**Dnase2a, Deoxyribonuclease-2-alpha in Mus musculus**

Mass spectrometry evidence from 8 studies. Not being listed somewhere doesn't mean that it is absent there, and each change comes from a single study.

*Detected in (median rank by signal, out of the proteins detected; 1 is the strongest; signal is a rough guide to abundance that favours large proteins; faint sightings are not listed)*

N9 microglia — no. 2400 of 6300 (1 study)
B cells — no. 3200 of 7500 (1 study)
NIH-3T3 cells — no. 4100 of 6800 (1 study)
cortical astrocytes — no. 4400 of 6500 (1 study)
Th2 cells — no. 4800 of 7100 (1 study)
ML-1 cells — no. 4800 of 7000 (1 study)
fibroblasts — no. 5500 of 7900 (1 study)

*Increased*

C2C12 mouse myoblast cells | Zbed6 knockout vs wild type | 1.7×
C2C12 mouse myoblast cell lysates | Igf2 GGCT motif deletion vs wild type | 2.8×

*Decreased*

splenic CD23+ B cells from mice, purified and stimulated in vitro | TLR9 ligand added vs none, in wild-type B cells stimulated with anti-IgM and anti-CD40 | 2.1× (n=4)
splenic CD23+ B cells from mice, purified and stimulated in vitro | TLR9 ligand added vs none, in Rock1 knockout B cells stimulated with anti-IgM and anti-CD40 | 2.1× (n=4)